**Salmo salar Coatomer subunit alpha (LOC106600386) [A0A1S3R5P7]**

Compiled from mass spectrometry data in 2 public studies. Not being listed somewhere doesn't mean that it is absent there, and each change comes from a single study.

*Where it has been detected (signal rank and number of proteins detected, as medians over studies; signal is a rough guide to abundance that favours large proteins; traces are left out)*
• skin mucus	rank 570 of 860 (1 study)
• pituitary gland	rank 2500 of 9400 (1 study)
• telencephalon	rank 3800 of 9700 (1 study)
• medulla oblongata	rank 4400 of 9100 (1 study)
• optic tectum	rank 4700 of 9400 (1 study)
• cerebellum	rank 4700 of 9300 (1 study)